== At1g04900 (Protein arginine methyltransferase NDUFAF7), Arabidopsis thaliana ==

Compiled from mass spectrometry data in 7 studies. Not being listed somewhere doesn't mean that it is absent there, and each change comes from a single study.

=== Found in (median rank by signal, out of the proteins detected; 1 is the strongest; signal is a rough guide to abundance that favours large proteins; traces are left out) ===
• embryo; #150 of 1900 (1 study)
• whole plant; #2400 of 10000 (1 study)
• seedling; #3600 of 5800 (1 study)
• root; #4300 of 7800 (2 studies, 3700 to 4900)
• seed; #4900 of 7800 (1 study)

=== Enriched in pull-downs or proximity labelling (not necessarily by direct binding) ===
• MTF BirA mitochondrial pull-down vs wild-type control pull-down — streptavidin pull-downs of mitochondria from Arabidopsis thaliana root cell cultures — 2.5-fold (n=3)
• mRACE pull-down of MTF-labelled mitochondria vs wild-type negative control, root cultures — mRACE affinity purifications from Arabidopsis thaliana root cultures — 4.6-fold (n=3)